## Caenorhabditis elegans col-181 – COLlagen [Q23150]

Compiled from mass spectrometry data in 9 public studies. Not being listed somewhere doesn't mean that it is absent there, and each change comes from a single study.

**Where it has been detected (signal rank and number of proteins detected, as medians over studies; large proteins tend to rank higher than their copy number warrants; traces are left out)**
whole body: #750 of 5100 (4 studies, 550 to 1100)
whole organism: #2000 of 4900 (2 studies, 1800 to 2200)
young adult: #3000 of 5400 (1 study)

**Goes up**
adult day 5 vs adult day 1, in single whole adult Caenorhabditis elegans worms: quantified only in Day 5 (n=11)
GCN1 mutant vs wild type, young, in polysome fraction of Caenorhabditis elegans: quantified only in GCN1 young (n=3)
day 15 vs day 1 of adulthood, wild type, in whole adult C. elegans worms: 1.6-fold (n=4)

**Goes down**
adult day 10 vs adult day 5, in single whole adult Caenorhabditis elegans worms: quantified only in Day 5 (n=10)